**Rattus norvegicus Mevalonate kinase (Mvk)**

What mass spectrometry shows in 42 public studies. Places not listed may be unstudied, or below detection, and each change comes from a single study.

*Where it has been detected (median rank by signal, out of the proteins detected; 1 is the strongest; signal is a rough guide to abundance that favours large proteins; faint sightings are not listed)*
cerebellar white matter; rank 1100 of 4900 (1 study)
trigeminal ganglion; rank 1300 of 4800 (1 study)
spinal cord; rank 1400 of 5500 (4 studies, 870 to 2600)
cerebellum molecular layer; rank 1700 of 5100 (1 study)
lateral septum; rank 1600 of 3800 (1 study)
liver; rank 1500 of 3500 (10 studies, middle half 1400 to 1700)
astrocytes; rank 1900 of 3700 (1 study)
frontal cortex; rank 2500 of 5800 (2 studies, 2300 to 2800)
thymus; rank 2100 of 3800 (1 study)
oligodendrocyte precursor cells; rank 2000 of 3400 (1 study)
INS-1E cells; rank 3600 of 10000 (1 study)
primitive heart tube; rank 3100 of 7100 (1 study)
brain; rank 2200 of 3600 (4 studies, 1900 to 3800)
NR8383 cells; rank 2900 of 6000 (1 study)
INS-1 832/13 cells; rank 2200 of 3200 (1 study)
medial amygdala; rank 2600 of 4500 (1 study)
hippocampus; rank 3200 of 6400 (4 studies, 2200 to 4300)
heart primordium; rank 3600 of 7200 (1 study)
cultured neuronal cells; rank 3400 of 6300 (1 study)
cortical neurons; rank 3000 of 4700 (1 study)
neurointermediate lobe of pituitary; rank 4000 of 7400 (2 studies, 2600 to 5300)
bone marrow mesenchymal stromal cells; rank 4500 of 7300 (1 study)

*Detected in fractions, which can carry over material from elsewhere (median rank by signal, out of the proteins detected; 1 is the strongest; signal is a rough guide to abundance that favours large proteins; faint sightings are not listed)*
INS-1E cells, cytoplasm; rank 1600 of 6800 (1 study)

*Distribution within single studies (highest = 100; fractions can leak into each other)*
fractions of INS-1E cells: cytoplasm 100, whole 31, nucleus 2, membranes 1

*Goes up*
3 days of differentiation vs undifferentiated myoblasts — membrane-enriched fraction of rat L6 myoblast cell line differentiated into myotubes — 1.3x (n=3)
7-day myotubes vs undifferentiated myoblasts — membrane-enriched fraction of rat L6 myoblast cell line differentiated into myotubes — 1.5x (n=3)
high-dose disulfiram vs control diet — liver of adult male Sprague-Dawley rats fed a standard diet — 1.5x (n=8)

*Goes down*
3D spheroid culture vs 2D monolayer culture — primary cells from DMBA-induced mammary tumours of female Wistar rats, expanded in culture — 1.6x (n=5)

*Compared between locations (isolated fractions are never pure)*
brain vs liver — Rattus norvegicus — 1.8x lower (n=3)
cytoplasm vs total lysate — Rattus norvegicus INS-1E cells — 2.5x higher (n=3)
membrane fraction vs total lysate — Rattus norvegicus INS-1E cells — 40x lower (n=3)
nucleus vs total lysate — Rattus norvegicus INS-1E cells — 21x lower (n=3)
testis vs liver, both fresh frozen — Rattus norvegicus — 4.3x lower (n=4)